Title: Aspergillus fumigatus Af293 mycelium: liposomal amphotericin B (AmBisome, 4 h) versus DMSO control (rows 1–129 of 258)

AmBisome is a liposomal formulation of the ergosterol-binding polyene antifungal amphotericin B, used clinically because it is less toxic to the patient. Aspergillus fumigatus Af293 mycelium grown for 20 hours in minimal medium was exposed for 4 hours to 7 mg/l AmBisome or to the DMSO vehicle.

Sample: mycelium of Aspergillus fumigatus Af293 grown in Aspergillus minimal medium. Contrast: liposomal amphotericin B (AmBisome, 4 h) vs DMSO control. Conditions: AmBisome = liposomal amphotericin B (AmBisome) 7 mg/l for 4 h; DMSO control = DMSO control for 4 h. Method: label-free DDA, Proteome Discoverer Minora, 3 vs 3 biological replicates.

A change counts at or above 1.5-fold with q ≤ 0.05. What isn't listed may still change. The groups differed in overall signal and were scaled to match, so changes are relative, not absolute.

Of 3996 proteins compared, 155 were higher and 103 lower in “AmBisome” than in “DMSO control”.

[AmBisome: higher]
* Has domain(s) with predicted role in response to stress and integral component of membrane localization (Afu3g12830)	660×, 3/3 agree
* Ortholog of Neosartorya fischeri NRRL 181 : NFIA_041390 and Aspergillus fumigatus A1163 : AFUB_049260 (Afu5g00800)	47×, 3/3 agree
* Has domain(s) with predicted hydrolase activity (Afu4g03130)	38×, 3/3 agree
* Afu6g11790	38×, 3/3 agree
* Putative toxin efflux pump (Afu1g12620)	37×, 3/3 agree
* Putative MFS transporter (Afu1g05010)	31×, 3/3 agree
* Predicted glutathione S transferase (Afu2g17300)	23×, 3/3 agree
* Has domain(s) with predicted role in defense response, negative regulation of growth (Afu8g00710)	23×, 3/3 agree
* Putative pyridine nucleotide-disulphide oxidoreductase (Afu1g17180)	19×, 3/3 agree
* Prenyltransferase nscD (Afu7g00170)	18×, 3/3 agree
* Afu4g09230	17×, 3/3 agree
* Ortholog(s) have cytosol, nucleus localization (Afu4g04110)	16×, 3/3 agree
* Putative transporter (Afu3g12900)	15×, 3/3 agree
* Ortholog of A. nidulans FGSC A4 : AN0723, A. fumigatus Af293 : Afu1g13990, A. niger CBS 513.88 : An08g07150, An05g01960 and A. oryzae RIB40 : AO090103000371 (Afu6g13740)	15×, 3/3 agree
* Ortholog(s) have ubiquitin-specific protease activity, role in cellular response to drug, protein deubiquitination and nuclear periphery localization (Afu1g15920)	13×, 3/3 agree
* AAA-family ATPase (Afu7g06680)	13×, 3/3 agree
* Putative calpain-like protein (Afu6g07970)	13×, 3/3 agree
* Has domain(s) with predicted O-methyltransferase activity (Afu5g02640)	13×, 3/3 agree
* Beta-lactamase-like thioesterase nscB (Afu7g00120)	12×, 3/3 agree
* Predicted invertase, involved in sugar metabolism (Afu2g01240)	10×, 3/3 agree
* Putative P-type ATPase sodium pump (Afu6g03690)	10×, 3/3 agree
* Afu7g06670	10×, 3/3 agree
* Putative phosphate transporter, phoB-regulated (Afu7g06350)	9.9×, 3/3 agree
* Alcohol dehydrogenase, zinc-containing, putative (Afu5g10220)	9.8×, 3/3 agree
* Afu5g10240	9.5×, 3/3 agree
* Has domain(s) with predicted oxidoreductase activity and role in oxidation-reduction process (Afu5g02660)	9.3×, 3/3 agree
* Allergen Asp f 2 (Afu4g09580)	8.9×, 3/3 agree
* Afu4g00430	8.7×, 3/3 agree
* Has domain(s) with predicted inorganic phosphate transmembrane transporter activity, role in phosphate ion transport and membrane localization (Afu8g01850)	8.5×, 3/3 agree
* Putative alkaline phosphatase, phoB-regulated (Afu3g14030)	8.3×, 3/3 agree
* Afu1g14500	8.2×, 3/3 agree
* Ortholog(s) have asparaginase activity, role in asparagine catabolic process, cellular response to nitrogen starvation and Golgi apparatus, cell wall (Afu1g02780)	8×, 3/3 agree
* Has domain(s) with predicted N-acetyltransferase activity (Afu4g09300)	7.6×, 3/3 agree
* Afu1g04150	7.4×, 3/3 agree
* 4-hydroxyphenylpyruvate dioxygenase involved in the L-tyrosine degradation pathway (Afu2g04200)	7.3×, 3/3 agree
* Afu1g05190	7.3×, 3/3 agree
* Ortholog(s) have intracellular localization (Afu5g00920)	7.2×, 3/3 agree
* NlpC-like protein (Afu8g00360)	7.2×, 3/3 agree
* Ortholog(s) have polynucleotide adenylyltransferase activity, ribosomal large subunit binding activity (Afu7g04130)	7.1×, 3/3 agree
* Afu4g03440	7×, 3/3 agree
* Major facilitator superfamily (MFS) transporter (Afu6g00630)	6.9×, 3/3 agree
* Ortholog(s) have role in transport and endoplasmic reticulum, integral component of Golgi membrane localization (Afu3g05690)	6.8×, 3/3 agree
* Putative alpha-galactosidase (Afu6g02560)	6.7×, 3/3 agree
* Afu2g13080	6.5×, 3/3 agree
* Putative aminotransferase (Afu7g00690)	6.4×, 3/3 agree
* Afu2g10330	6.3×, 3/3 agree
* Putative aureobasidin resistance protein (Afu3g09960)	6.1×, 3/3 agree
* Enoyl-CoA hydratase/isomerase family protein (Afu3g03410)	6.1×, 3/3 agree
* Ortholog(s) have cytosol localization (Afu2g04440)	5.7×, 3/3 agree
* FAD-dependent monooxygenase nscC (Afu7g00150)	5.7×, 3/3 agree
* Ortholog(s) have oxidoreductase activity, oxygen binding activity and role in ascospore wall assembly, chlamydospore formation (Afu5g02620)	5.6×, 3/3 agree
* Immunoreactive secreted protein (Afu5g03520)	5.3×, 3/3 agree
* ABC multidrug transporter with a predicted role in iron metabolism (Afu3g03670)	4.9×, 3/3 agree
* Afu1g04710	4.8×, 3/3 agree
* Putative fasciclin domain family protein with a predicted role in cell adhesion (Afu1g14300)	4.8×, 3/3 agree
* Protein with Yap1-dependent induction in response to hydrogen peroxide (Afu3g00730)	4.7×, 3/3 agree
* Has domain(s) with predicted catalytic activity (Afu5g08810)	4.5×, 3/3 agree
* putative monosaccharide transporter (Afu4g00800)	4.4×, 3/3 agree
* Afu5g02630	4.4×, 3/3 agree
* Afu2g02490	4.3×, 3/3 agree
* Fibrinogen-binding protein of unknown function (Afu6g00180)	4.3×, 3/3 agree
* Has domain(s) with predicted electron carrier activity, heme binding, iron ion binding, monooxygenase activity, oxidoreductase activity, acting on paired do (Afu8g00962)	4.2×, 3/3 agree
* Putative aminotransferase (Afu4g11460)	4.1×, 3/3 agree
* Afu3g10350	4×, 3/3 agree
* Afu1g01530	3.9×, 3/3 agree

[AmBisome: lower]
* Polyprenyl transferase pyr6 (Afu6g13980)	290×, 3/3 agree
* protein of unknown function (Afu6g03870)	33×, 3/3 agree
* Has domain(s) with predicted ATP binding, aminoacyl-tRNA ligase activity, role in tRNA aminoacylation for protein translation and cytoplasm localization (Afu8g00100)	21×, 3/3 agree
* Nonribosomal peptide synthetase 11 (Afu6g12050)	20×, 3/3 agree
* Afu5g15060	16×, 3/3 agree
* Ortholog(s) have role in regulation of mitotic cell cycle and cytosol, nucleus localization (Afu3g14430)	14×, 3/3 agree
* Ortholog(s) have MAP kinase kinase kinase activity, MAP kinase kinase kinase kinase activity, SAM domain binding activity (Afu5g06420)	12×, 3/3 agree
* Has domain(s) with predicted oxidoreductase activity, acting on paired donors, with incorporation or reduction of molecular oxygen, 2-oxoglutarate (Afu8g00110)	10×, 3/3 agree
* Has domain(s) with predicted nucleic acid binding, nucleotide binding activity (Afu6g06490)	10×, 3/3 agree
* Ortholog of Aspergillus fumigatus A1163 : AFUB_049720 (Afu5g01242)	9.8×, 3/3 agree
* Afu2g14250	8.7×, 3/3 agree
* Putative adenylate-forming enzyme (Afu5g12510)	8.6×, 3/3 agree
* Afu2g07710	8.2×, 3/3 agree
* Ortholog(s) have extracellular region localization (Afu2g00790)	8.1×, 3/3 agree
* Nicotinic acid-CoA ligase pyr1 (Afu6g13920)	8×, 3/3 agree
* Ortholog(s) have histone acetyltransferase activity and role in histone acetylation, regulation of transcription from RNA polymerase II promoter (Afu1g04590)	7.8×, 3/3 agree
* Cytochrome P450 monooxygenase pyr3 (Afu6g13940)	7.8×, 3/3 agree
* Ortholog of Aspergillus fumigatus A1163 : AFUB_097740 (Afu7g08590)	7.5×, 3/3 agree
* Has domain(s) with predicted electron carrier activity, heme binding, iron ion binding, oxidoreductase activity, acting on paired donors, wi (Afu5g14860)	7.3×, 3/3 agree
* Putative cytochrome P450 monooxygenase (Afu3g03930)	6.8×, 3/3 agree
* Non-reducing polyketide synthase pyr2 (Afu6g13930)	6.6×, 3/3 agree
* Transcriptional corepressor (Afu6g05150)	6.3×, 3/3 agree
* Predicted autophagy protein with a predicted role in trafficking of autophagosomes and cytoplasm to vacuole (Afu3g11590)	5.9×, 3/3 agree
* Has domain(s) with predicted electron carrier activity, heme binding, iron ion binding, oxidoreductase activity, acting on paired donors, wi (Afu5g15050)	5.7×, 3/3 agree
* Has domain(s) with predicted DNA binding, protein dimerization activity (Afu6g02110)	5.7×, 3/3 agree
* Afu8g04620	5.6×, 3/3 agree
* Ortholog(s) have extracellular region localization (Afu7g01610)	5.6×, 3/3 agree
* Alpha-1,3-gluconase (Afu8g06030)	5.5×, 3/3 agree
* Afu8g00130	5.2×, 3/3 agree
* FAD-dependent monooxygenase pyr5 (Afu6g13970)	5.1×, 3/3 agree
* Ortholog(s) have cytosol localization (Afu2g02070)	4.9×, 3/3 agree
* Afu4g13130	4.9×, 3/3 agree
* O-acetyltransferase pyr7 (Afu6g13990)	4.7×, 3/3 agree
* Ortholog(s) have nucleus localization (Afu7g03640)	4.4×, 3/3 agree
* Putative cytochrome P450 (Afu8g00220)	4.3×, 3/3 agree
* Afu4g03980	4.2×, 3/3 agree
* Afu6g02410	4.2×, 3/3 agree
* Afu5g01920	4.2×, 3/3 agree
* Purine transporter (Afu5g09750)	4.1×, 3/3 agree
* Ortholog(s) have plasma membrane localization (Afu7g00990)	4×, 3/3 agree
* Ortholog(s) have high-affinity nickel cation transmembrane transporter activity, role in nickel cation import across plasma membrane, regulation of urea (Afu2g08830)	4×, 3/3 agree
* Ortholog(s) have role in transcription initiation from RNA polymerase II promoter and nucleus localization (Afu5g03320)	3.9×, 3/3 agree
* Ortholog(s) have role in protein import into mitochondrial matrix and mitochondrial inner membrane presequence translocase complex, plasma membrane localization (Afu2g09820)	3.9×, 3/3 agree
* Has domain(s) with predicted catalytic activity, sulfuric ester hydrolase activity and role in metabolic process (Afu6g13440)	3.8×, 3/3 agree
* Afu2g11475	3.6×, 3/3 agree
* MFS monosaccharide transporter (Afu4g13080)	3.6×, 3/3 agree
* Putative sensor histidine kinase/response regulator (Afu4g02900)	3.4×, 3/3 agree
* Ortholog(s) have ubiquitin-specific protease activity, role in protein deubiquitination and mitochondrial outer membrane localization (Afu3g11700)	3.4×, 3/3 agree
* Has domain(s) with predicted RNA binding activity (Afu6g04310)	3.4×, 3/3 agree
* Afu4g12900	3.4×, 3/3 agree
* Afu6g04000	3.4×, 3/3 agree
* Afu4g03595	3.4×, 3/3 agree
* Putative mitochondrial ornithine carrier protein (Afu8g02760)	3.3×, 3/3 agree
* Ortholog(s) have thymidylate kinase activity, uridylate kinase activity, role in dTDP biosynthetic process, dTTP biosynthetic process, dUDP biosynthetic pro (Afu5g03460)	3.3×, 3/3 agree
* Ortholog of A. nidulans FGSC A4 : AN3540, AN3539, A. oryzae RIB40 : AO090038000188, AO090026000095 and Neosartorya fischeri NRRL 181 : NFIA_032270 (Afu8g00120)	3.2×, 3/3 agree
* Putative glutathione S-transferase (Afu3g07930)	3.2×, 3/3 agree
* putative theta class glutathione s-transferase (Afu4g14530)	3.1×, 3/3 agree
* Putative mitochondrial chaperone ATPase involved in the assembly of mitochondrial respiratory chain complex III (Afu4g01260)	3.1×, 3/3 agree
* protein of unknown function (Afu5g14930)	3×, 3/3 agree
* Ortholog(s) have chaperone binding activity, role in ER-associated ubiquitin-dependent protein catabolic process, protein folding in endoplasmic reti (Afu2g08300)	3×, 3/3 agree
* Afu3g01920	2.8×, 3/3 agree
* Ortholog(s) have protein serine/threonine kinase activity (Afu1g05930)	2.8×, 3/3 agree
* Ortholog(s) have mRNA binding, poly(A) binding, pre-mRNA binding activity (Afu6g08450)	2.7×, 3/3 agree
* Putative zinc knuckle transcription factor (Afu3g10840)	2.6×, 3/3 agree

Afu3g12830, a protein with a predicted stress-response domain, rises more than 600-fold. Other increases include a putative toxin efflux pump, an MFS transporter, phosphate transporters, a glutathione S-transferase, the fumicycline-cluster enzymes NscB and NscD, and the allergen Asp f 2. The largest decrease is in the pyripyropene biosynthesis enzyme Pyr6, down almost 300-fold, and the pathway enzymes Pyr1, Pyr2 and Pyr3 also fall.